STAMBP (STAM binding protein) in Equus caballus [ENSECAP00000002935]

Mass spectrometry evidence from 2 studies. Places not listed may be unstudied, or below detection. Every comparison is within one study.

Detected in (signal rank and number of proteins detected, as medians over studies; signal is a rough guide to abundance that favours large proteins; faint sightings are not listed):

• left ventricle  rank 2200 of 4500 (1 study)
• right ventricle  rank 2300 of 4600 (1 study)
• left atrium  rank 2300 of 4500 (1 study)
• right atrium  rank 2400 of 4800 (1 study)
• superficial digital flexor tendon  rank 3100 of 4600 (1 study)